# Homo sapiens IPO13 Importin-13 [O94829]

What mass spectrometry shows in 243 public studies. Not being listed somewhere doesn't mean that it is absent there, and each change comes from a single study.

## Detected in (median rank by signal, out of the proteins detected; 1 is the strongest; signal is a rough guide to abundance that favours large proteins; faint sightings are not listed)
• blood; #910 of 3400 (1 study)
• QBI-293 cells; #1400 of 7000 (1 study)
• K029A cells; #1500 of 6600 (1 study)
• circulating osteoprogenitor cells; #1400 of 2900 (1 study)
• D283 Med cells; #3000 of 9600 (1 study)
• sperm; #2200 of 5000 (4 studies, 2000 to 2400)
• LM2 cells; #2800 of 7400 (1 study)
• MNT-1 cells; #2500 of 5800 (2 studies, 2100 to 2900)
• cortical organoids; #2000 of 3400 (1 study)
• A-498 cells; #3000 of 7400 (1 study)
• iPSC-derived neural cells; #3300 of 8300 (1 study)
• iPSC-derived dopaminergic neurons; #3500 of 8800 (1 study)
• NCI-H1568 cells; #3200 of 7200 (1 study)
• SK-N-BE(2) cells; #3300 of 7600 (1 study)
• OCI-AML3 cells; #2000 of 2900 (1 study)
• Ewing sarcoma cells; #3300 of 7300 (1 study)
• left ventricle; #3200 of 6700 (2 studies, 2600 to 3900)
• iPSC-derived neurons; #3600 of 8100 (3 studies, 3200 to 4700)
• cultured adipocytes; #3100 of 6000 (1 study)
• monocyte-derived macrophages; #3000 of 5700 (1 study)
• iPSC-derived macrophages; #3900 of 9100 (1 study)
• skin fibroblasts; #3500 of 7300 (2 studies, 3300 to 3800)
• glioblastoma cells; #3900 of 8700 (2 studies, 3000 to 4800)
• organotypic epidermis; #3400 of 6700 (1 study)
• NCI-H660 cells; #4000 of 9500 (1 study)
• Hs 578T cells; #3100 of 5500 (1 study)
• MRC-5 cells; #3200 of 5900 (1 study)
• U937 cells; #3500 of 6800 (2 studies, 3300 to 3700)
• skin organoid epidermis; #3600 of 7100 (1 study)
• iPSC-derived neuronal cells; #3700 of 7600 (1 study)
• osteoblasts; #3600 of 7100 (1 study)
• kidney tubular epithelial cells; #4100 of 9200 (1 study)
• PANC-1 cells; #3900 of 8400 (1 study)
• MDA-MB-468 cells; #4000 of 8800 (2 studies, 3200 to 4900)
• SK-MEL-28 cells; #4500 of 11000 (1 study)
• MRC-5 cells (Homo sapiens with Simian adenovirus Y25 with Severe acute respiratory syndrome coronavirus 2); #3300 of 5900 (1 study)
• OCI-Ly1 cells; #3900 of 7900 (1 study)
• melanoma cells; #3800 of 7400 (1 study)
• COR-L24 cells; #4000 of 8500 (1 study)
• hepatic stellate cells; #3500 of 6400 (1 study)
• BLM cells; #3900 of 7700 (1 study)
• A673 cells; #3400 of 5900 (2 studies, 3100 to 3800)
• PSN1 cells; #4200 of 8900 (1 study)
• renal proximal tubular epithelial cells; #3600 of 6400 (1 study)
• foreskin fibroblasts; #4200 of 9000 (1 study)
• H460 cells; #3700 of 6500 (1 study)
• renal proximal tubular epithelial cells (Homo sapiens with BK polyomavirus); #3600 of 6400 (1 study)
• 1321N1 cells; #4700 of 11000 (1 study)
• glioma stem cells; #4200 of 8500 (2 studies, 3700 to 4800)
• lentoid bodies; #4300 of 8700 (1 study)
• A375 cells; #4100 of 8000 (5 studies, 3200 to 4900)
• TT cells; #4200 of 8100 (1 study)
• medulloblastoma tumor; #4200 of 8300 (1 study)
• bone marrow mesenchymal stem cells; #3900 of 7100 (1 study)
• U2OS cells; #4100 of 7600 (7 studies, 3200 to 5500)
• dermal fibroblasts; #3800 of 6400 (3 studies, 3500 to 4400)
• NALM-6 cells; #4200 of 8100 (1 study)
• HFFF-TERT fibroblasts (Homo sapiens with Human betaherpesvirus 5); #4200 of 7800 (1 study)
• U1 cells (Homo sapiens with Human immunodeficiency virus 1); #3800 of 6400 (1 study)
• SK-MEL-2 cells; #4200 of 8000 (1 study)
• MEL202 R625G-DEG cells; #4200 of 7900 (1 study)
• LPS141 cells; #4300 of 8200 (1 study)
• Ewing sarcoma xenograft tumors (Homo sapiens with Mus musculus); #3600 of 5600 (1 study)
• MIA PaCa-2 cells; #4200 of 7800 (2 studies, 3600 to 4900)
• retinal pigment epithelium; #4100 of 7100 (1 study)
• Huh7 cells; #4900 of 10000 (2 studies, 4700 to 5100)
• cerebral organoids; #4200 of 7500 (3 studies, 3900 to 4400)
• liver sinusoidal endothelial cells; #4000 of 6800 (1 study)
• MEG-01 cells; #4200 of 7300 (2 studies, 3800 to 4500)
• osteosarcoma cells; #4100 of 7100 (1 study)
• Merkel cell carcinoma xenograft tumor (Homo sapiens with Mus musculus); #5100 of 11000 (1 study)
• U-87 MG cells; #4300 of 7400 (3 studies, 1600 to 5000)
• MM.1S cells; #4400 of 7600 (2 studies, 3600 to 5200)
• HEK293 cells; #4400 of 7700 (15 studies, middle half 3500 to 4600)
• DAOY cells; #4200 of 7000 (1 study)
• iPSC-derived astrocytes (Homo sapiens with JC polyomavirus); #4400 of 7600 (1 study)
• cultured cancer cells; #4600 of 8300 (1 study)
• medulloblastoma; #4400 of 7700 (2 studies, 4200 to 4600)
• induced neurons; #4700 of 8700 (2 studies, 4700 to 4800)
• K562 cells; #4300 of 7100 (11 studies, middle half 3600 to 4700)
• MDA-MB-231 cells; #4100 of 6500 (8 studies, middle half 3400 to 5100)
• placenta barrier model; #4300 of 7000 (1 study)
• Flp-In T-REx 293 cells; #4700 of 8300 (1 study)
• differentiated neural progenitor cells; #3900 of 5900 (1 study)
• midbrain organoids; #4100 of 6300 (1 study)
• NB1 cells; #4700 of 8300 (2 studies, 4000 to 5400)
• embryonic stem cells; #5000 of 9300 (2 studies, 4700 to 5200)
• fibroblasts (Homo sapiens with human cytomegalovirus); #4200 of 6600 (1 study)
• transplanted colon organoids; #4200 of 6700 (1 study)
• HCT116 cells; #4900 of 8800 (4 studies, 4000 to 5500)
• LNCaP cells; #4200 of 6400 (4 studies, 3700 to 4600)
• MD55A3 cells; #4600 of 7700 (1 study)
• giant cell tumor of bone cells; #4400 of 7000 (1 study)
• GAMG cells; #4300 of 7000 (2 studies, 3900 to 4800)
• HFFF2 cells (Homo sapiens with Human betaherpesvirus 5); #4300 of 6800 (1 study)
• PC-3 cells; #4700 of 8300 (2 studies, 4500 to 5000)
• HMC3 cells; #4700 of 8200 (1 study)
• T47D cells; #4200 of 6400 (2 studies, 3800 to 4500)
• cancer-associated fibroblasts; #4300 of 6700 (2 studies, 4200 to 4400)
• HMy2.C1R cells; #4600 of 7700 (1 study)
• RCC4 cells; #4200 of 6300 (1 study)
• mesenchymal stem cells; #4400 of 6900 (2 studies, 4200 to 4600)
• HEK293 Flp-In cells; #4900 of 8400 (1 study)
• T-REx-293 cells; #5000 of 8900 (1 study)
• induced pluripotent stem cells; #5000 of 8800 (4 studies, 3700 to 5800)
• Ramos cells; #4400 of 6800 (1 study)
• SH-SY5Y cells; #4800 of 8000 (8 studies, middle half 3900 to 5000)
• HEK293T cells; #4800 of 8000 (10 studies, middle half 4100 to 5100)
• microglia; #4500 of 7200 (1 study)
• cervical squamous cell carcinoma cells; #4300 of 6300 (1 study)
• SK-MEL-147 cells; #4800 of 8000 (1 study)
• TIG-3 cells; #4400 of 6700 (1 study)
• cancer cell lines; #4400 of 6600 (1 study)
• NCI-H1975 cells; #4800 of 7900 (1 study)
• head and neck squamous cell carcinoma tumor; #5200 of 9200 (1 study)
• iPSC-derived microglia; #4400 of 6700 (2 studies, 4200 to 4700)
• iPSC-derived astrocytes; #4500 of 6900 (2 studies, 4500 to 4600)
• DLD-1 cells; #5300 of 9300 (2 studies, 4800 to 5700)
• blood outgrowth endothelial cells; #5000 of 8300 (1 study)
• VCaP cells; #4600 of 7100 (1 study)
• lymphoma cell lines; #5200 of 9100 (1 study)
• cardiac endothelial cells; #5000 of 8400 (1 study)
• prostate cancer cells; #5400 of 9600 (1 study)
• MV4-11 cells; #4700 of 7400 (3 studies, 4500 to 5700)
• BT-549 cells; #4600 of 7000 (1 study)
• MFM223 and MDA-MB-231 cells; #4600 of 6900 (1 study)
• A431 cells; #4900 of 7900 (1 study)
• SW1463 cells; #5200 of 8600 (1 study)
• Jurkat cells; #4800 of 7500 (5 studies, 3300 to 5000)
• MCF-7 cells; #4900 of 7800 (9 studies, middle half 4500 to 5200)
• BJ-5ta cells; #4500 of 6400 (1 study)
• embryoid bodies; #5500 of 9500 (1 study)
• HaCaT cells; #5300 of 9000 (2 studies, 4800 to 5800)
• leukemic stem/progenitor cells; #5000 of 7800 (1 study)
• H1299 cells; #4900 of 7500 (2 studies, 4700 to 5000)
• SW620 cells; #4800 of 7200 (1 study)
• cultured breast cell line; #4700 of 6900 (1 study)
• lung; #5700 of 9800 (2 studies, 5400 to 5900)
• JJN-3 cells; #5300 of 8400 (1 study)
• valve interstitial cells; #5000 of 7600 (1 study)
• NCI-H2030 cells; #5100 of 7900 (1 study)
• endothelial colony forming cells; #5200 of 8300 (1 study)
• lung endothelial cells; #5300 of 8500 (1 study)
• SW1990 cells; #4800 of 7000 (1 study)
• mesangial cells; #4800 of 6800 (1 study)
• ovarian tumor; #5500 of 8900 (1 study)
• kidney endothelial cells; #5300 of 8500 (1 study)
• BE(2)-C cells; #5000 of 7400 (1 study)
• NCI-H929 cells; #5400 of 8500 (1 study)
• Flp-In 293 cells; #5100 of 7700 (1 study)
• liver endothelial cells; #5400 of 8400 (1 study)
• mobilized peripheral blood CD34+ cells; #5300 of 8300 (1 study)
• HT-1080 cells; #5500 of 8900 (1 study)
• prefrontal cortex; #5400 of 8500 (1 study)
• aortic endothelial cells; #5500 of 8600 (1 study)
• iPSC-derived retinal pigment epithelium; #5100 of 7600 (1 study)
• HepG2 cells; #5500 of 8700 (2 studies, 5100 to 6000)
• RC-K8 cells; #5300 of 7800 (1 study)
• HUVEC; #5700 of 8900 (2 studies, 5500 to 5800)
• brain endothelial cells; #5700 of 8500 (1 study)
• A549 cells; #5600 of 8200 (1 study)
• LS180 cells; #6500 of 11000 (1 study)
• LP-1 cells; #5600 of 8100 (1 study)
• HAP1 cells; #5800 of 8600 (3 studies, 3600 to 6400)
• SNU-C5 cells (Homo sapiens with Escherichia coli); #6000 of 9100 (1 study)
• iPSC-derived cardiomyocytes; #5900 of 8600 (2 studies, 4200 to 7500)
• colorectal tumor; #6800 of 10000 (1 study)

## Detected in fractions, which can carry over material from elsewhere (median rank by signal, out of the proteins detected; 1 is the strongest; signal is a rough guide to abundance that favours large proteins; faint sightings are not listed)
• brain white matter, myelin; #900 of 4600 (1 study)

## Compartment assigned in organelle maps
• cytosol; U2OS cells, NCI-H1568 cells, HEK293 cells, SGBS adipocytes, SGBS preadipocytes, iNeurons
• cytosol, including cytoskeleton; HCC827 cells, NCI-H322 cells

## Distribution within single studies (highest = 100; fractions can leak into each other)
• MDA-MB-157 cells 100, T47D cells 82, HCC1143 cells 68, HCC38 cells 68, down to CAL-51 cells 52
• COR-L24 cells 100, TT cells 84, KYSE-270 cells 13, SU.86.86 cells 3
• CAL-33 cells 100, SK-N-AS cells 73, HEK293T cells 44, Jurkat cells 25
• BLM cells 100, SK-MEL-2 cells 87, LPS141 cells 85, MCF7 cells 76, down to NCI-H2030 cells 49
• fractions of neural stem cells: cytosol 100, whole 80, nucleus 24

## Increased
• osteogenic induction for 14 days vs growth medium (day 0), mock control cells — human ASC/TERT1 adipose-derived mesenchymal stem cells carrying an empty vector — 1.6-fold (n=3)
• triple-negative breast tumor vs matched adjacent non-tumor tissue — surgically resected breast tissue from patients with triple-negative breast cancer — 1.9-fold (n=9)
• cortical organoids (IDMA medium) vs undifferentiated iPSCs — 10-week cortical organoids differentiated from human induced pluripotent stem cells vs human induced pluripotent stem cells (UCLiOO017-A-1 line) — 1.7-fold (n=3)
• cortical organoids (BrainPhys medium) vs undifferentiated iPSCs — 10-week cortical organoids differentiated from human induced pluripotent stem cells vs human induced pluripotent stem cells (UCLiOO017-A-1 line) — 2.5-fold (n=3)
• PSTK knockout vs wild type, both treated with BSO — human HT-1080 cells — 1.6-fold (n=5)
• ionizing radiation-induced senescence vs proliferating cells — human hTERT RPE-1 retinal pigment epithelial cells — 1.5-fold (n=4)
• day 1 vs day 0 of neuronal differentiation — H9 human embryonic stem cells differentiating into induced neurons by NGN2 induction — 1.3-fold (n=2)
• day 2 vs day 0 of neuronal differentiation — H9 human embryonic stem cells differentiating into induced neurons by NGN2 induction — 1.5-fold (n=2)
• day 4 vs day 0 of neuronal differentiation — H9 human embryonic stem cells differentiating into induced neurons by NGN2 induction — 1.8-fold (n=2)
• day 6 vs day 0 of neuronal differentiation — H9 human embryonic stem cells differentiating into induced neurons by NGN2 induction — 2-fold (n=2); this study has 3 more such comparisons
• day 7 of neuronal induction vs undifferentiated iPSCs — human iPSC-derived cells carrying doxycycline-inducible NGN2, cultured feeder-free — 3.2-fold (n=3)
• day 14 of neuronal induction vs undifferentiated iPSCs — human iPSC-derived cells carrying doxycycline-inducible NGN2, cultured feeder-free — 2.7-fold (n=3)
• day 60 vs day 5 of maturation, cTnC D65A mutant — human iPSC-derived cardiomyocytes — 2.9-fold (n=3)
• day 17 of differentiation vs day 0 — human induced pluripotent stem cells differentiated into keratinocytes in culture — 2-fold (n=5)
• day 3 of neuronal differentiation vs undifferentiated iPSCs — human KOLF2.1J iPSCs differentiated into neurons in culture — 1.7-fold (n=5)
• day 7 of neuronal differentiation vs undifferentiated iPSCs — human KOLF2.1J iPSCs differentiated into neurons in culture — 2.4-fold (n=5)
• day 10 of neuronal differentiation vs undifferentiated iPSCs — human KOLF2.1J iPSCs differentiated into neurons in culture — 2.7-fold (n=5)
• day 14 of neuronal differentiation vs undifferentiated iPSCs — human KOLF2.1J iPSCs differentiated into neurons in culture — 2.7-fold (n=5); this study has 2 more such comparisons
• differentiation day 3 (72 h) vs proliferating myoblasts (day -1) — immortalized human KM155C25 skeletal muscle satellite cells — 1.4-fold (n=3)
• differentiation day 4 (96 h) vs proliferating myoblasts (day -1) — immortalized human KM155C25 skeletal muscle satellite cells — 1.4-fold (n=3)
• day 15 of differentiation vs day 0, wild type — human LUHMES cells differentiated towards neurons in culture — 2.7-fold (n=3)
• lung tumor vs normal tumor-adjacent tissue — lung tissue of non-small cell lung cancer patients — 1.6-fold (n=25)
• long-term estrogen deprivation vs parental regular medium — human MCF7 breast cancer cells — 1.6-fold (n=3)
• 5 uM brequinar (7 days) vs DMSO — human PaTu-8902 pancreatic cancer cells — 1.4-fold (n=3)
• day 8 vs day 0 of neuronal induction, 2D culture — human ReNcell neural stem cells differentiated into neurons — 1.4-fold (n=2)
• day 18 vs day 0 of neuronal induction, 2D culture — human ReNcell neural stem cells differentiated into neurons — 1.4-fold (n=2)
• day 8 vs day 0 of neuronal induction, 3D culture — human ReNcell neural stem cells differentiated into neurons — 1.7-fold (n=2)
• day 18 vs day 0 of neuronal induction, 3D culture — human ReNcell neural stem cells differentiated into neurons — 1.8-fold (n=2)
• differentiated vs undifferentiated, wild type — human SH-SY5Y neuroblastoma cells — 1.7-fold (n=3)
• MZ1-resistant vs parental — human SUM159 breast cancer cells — 2-fold (n=4)
• reconditioning with whole blood vs decellularized — tissue-engineered human veins — 1.5-fold (n=15)

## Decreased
• doxycycline-induced EWSR1-FLI1 knockdown vs untreated — human CHLA-10 Ewing sarcoma cells with doxycycline-inducible EWSR1-FLI1 shRNA — 1.6-fold (n=3)
• indisulam (24 h) vs DMSO — human HCT116 cells — 2-fold (n=6)
• DMAG-17 (3 days) vs untreated — proliferative early-passage human IMR90 lung fibroblasts — 1.6-fold (n=3)
• iPSC 201B7 vs parental dermal fibroblasts — human induced pluripotent stem cells 201B7 vs human dermal fibroblasts HDF1388 in culture — 2.3-fold (n=3)
• day 7 of differentiation vs day 0 iPSCs — human Ff-I01 iPSCs differentiated into hepatocyte-like cells in 2D culture — 1.6-fold (n=3)
• chronic BRAF-inhibitor resistant vs parental, both DMSO-treated — human K029A melanoma cells — 1.6-fold (n=3)

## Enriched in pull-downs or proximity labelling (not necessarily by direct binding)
• wild-type Sec61b pull-down vs control pull-down — Sec61b pull-downs from human HEK293 cells — quantified only in Sec61b WT (n=2)
• wild-type Sec61b pull-down with ER stress-inducing drug vs control pull-down — Sec61b pull-downs from human HEK293 cells — quantified only in Sec61b WT + drug (n=2)
• wild-type GCase pull-down vs empty vector control — anti-FLAG pull-downs from human Flp-In T-REx HEK293 cells inducibly expressing V5-FLAG-tagged GCase or empty vector — 6.2-fold (n=2)
• E326K GCase pull-down vs empty vector control — anti-FLAG pull-downs from human Flp-In T-REx HEK293 cells inducibly expressing V5-FLAG-tagged GCase or empty vector — 6.3-fold (n=2)
• L444P GCase pull-down vs empty vector control — anti-FLAG pull-downs from human Flp-In T-REx HEK293 cells inducibly expressing V5-FLAG-tagged GCase or empty vector — 5.5-fold (n=2)
• wild-type envelope pull-down vs control pull-down — anti-FLAG pull-downs from human Huh7 cells expressing FLAG-tagged dengue virus envelope protein — 8.5-fold (n=3)
• E273T envelope pull-down vs control pull-down — anti-FLAG pull-downs from human Huh7 cells expressing FLAG-tagged dengue virus envelope protein — 13-fold (n=3)
• StcE E447D pull-down vs unenriched lysate — StcE E447D mucin pull-downs from human SK-BR-3 breast cancer cell lysate vs human SK-BR-3 breast cancer cell lysate — 12-fold (n=3)

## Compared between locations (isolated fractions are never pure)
• nucleus vs cytosol, resting cells — Homo sapiens CD4+ T cells — 4.1-fold lower (n=3)
• membrane/organelle fraction vs cytosol, resting cells — Homo sapiens CD4+ T cells — 2.8-fold lower (n=3)
• nucleus vs cytosol — human neural stem cells — 3.6-fold lower (n=4)